## Caenorhabditis elegans Glutaredoxin domain-containing protein (CELE_F47B8.3)

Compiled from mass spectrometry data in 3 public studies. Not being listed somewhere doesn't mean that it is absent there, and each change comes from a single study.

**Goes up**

* whole L1 larvae of Caenorhabditis elegans (wild type N2); UV-B (60 mJ/cm2, 6 h) vs mock treatment: 2.1× (n=5)
* whole L1 larvae of Caenorhabditis elegans lin-52(n771) mutants; UV-B (60 mJ/cm2, 6 h) vs mock treatment: 1.9× (n=5)
* soluble fraction of lysate from non-synchronized hsp-17 deletion Caenorhabditis elegans heated at 37 °C; added Sip1 vs no added chaperone: 1.6× (n=4)

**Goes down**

* whole daf-2(e1370) mutant Caenorhabditis elegans larvae; L3 larvae (exiting dauer) vs dauer larvae: quantified only in dauer (n=3)